== Zymomonas mobilis glk (Glucokinase) ==

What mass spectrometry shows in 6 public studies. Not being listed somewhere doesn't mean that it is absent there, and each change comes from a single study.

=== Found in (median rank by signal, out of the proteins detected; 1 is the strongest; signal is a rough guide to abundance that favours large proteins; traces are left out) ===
- cultured cells: #38 of 1500 (6 studies, 24 to 55)

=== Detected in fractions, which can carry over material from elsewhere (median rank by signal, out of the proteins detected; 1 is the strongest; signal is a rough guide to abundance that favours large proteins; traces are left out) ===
- cultured cells, culture medium: #31 of 1200 (1 study)

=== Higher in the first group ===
- Zymomonas mobilis ZM4 cultures grown anaerobically; 50% hydrolysate vs minimal medium: 1.5-fold (n=3)
- Zymomonas mobilis ZM4 cultures grown anaerobically; 100% hydrolysate vs minimal medium: 2.1-fold (n=3)
- Zymomonas mobilis ZM4 cultures grown anaerobically; 0.15 M isobutanol vs untreated minimal medium: 1.6-fold (n=4)